Canis lupus Phosphoribosyl pyrophosphate synthetase 1 (PRPS1)

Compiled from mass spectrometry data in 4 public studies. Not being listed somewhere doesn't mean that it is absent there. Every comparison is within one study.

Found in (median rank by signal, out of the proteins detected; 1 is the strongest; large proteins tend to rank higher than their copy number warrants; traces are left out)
endothelial colony-forming cells; #880 of 7200 (1 study)
mammary tumor; #1100 of 2000 (1 study)

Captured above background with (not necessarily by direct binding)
streptavidin pull-downs of APEX2 proximity-labelled proteins from MDCK-II cells | Pals1-APEX2-EGFP (0 min) vs NES-APEX2 control | 2-fold (n=4)

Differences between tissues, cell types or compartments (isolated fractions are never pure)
pooled cerebrospinal fluid from dogs | SEC fraction 3 (EV-enriched) vs intact CSF | quantified only in SEC fraction 3 (n=3)
pooled cerebrospinal fluid from dogs | SEC fraction 3 vs SEC fraction 5 | quantified only in SEC fraction 3 (n=3)